Eukaryotic translation initiation factor 3 subunit B (VIT_04s0008g07070) in Vitis vinifera [D7SV75]

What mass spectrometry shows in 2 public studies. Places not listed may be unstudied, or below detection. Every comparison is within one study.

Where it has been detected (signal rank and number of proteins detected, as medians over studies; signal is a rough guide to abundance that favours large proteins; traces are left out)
leaf petiole (Vitis vinifera with Grapevine red blotch virus) [rank 810 of 4000 (1 study)]
young leaf (Vitis vinifera with Grapevine red blotch virus) [rank 650 of 2400 (1 study)]
young leaf [rank 710 of 2400 (1 study)]
berry skin [rank 590 of 1000 (1 study)]
berry skin (Vitis vinifera with Vitis berlandieri with Vitis riparia) [rank 620 of 1000 (1 study)]
berry skin (Vitis vinifera with Vitis labrusca) [rank 570 of 820 (1 study)]
leaf petiole [rank 1700 of 3900 (1 study)]
leaf (Vitis vinifera with Grapevine red blotch virus) [rank 1800 of 3000 (1 study)]
leaf [rank 1800 of 2900 (1 study)]